== Oryza sativa Os05g0481600 (NADH dehydrogenase [ubiquinone] 1 alpha subcomplex subunit 1) ==

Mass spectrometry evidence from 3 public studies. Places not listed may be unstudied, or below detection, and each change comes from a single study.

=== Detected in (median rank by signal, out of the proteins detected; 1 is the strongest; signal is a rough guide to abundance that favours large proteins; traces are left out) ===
  seed | rank 3100 of 6000 (1 study)
  seedling | rank 2900 of 4200 (1 study)
  leaf | rank 4900 of 7500 (1 study)

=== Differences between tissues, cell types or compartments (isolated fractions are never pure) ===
  seed vs leaf — Oryza sativa — 5.1-fold higher (n=3)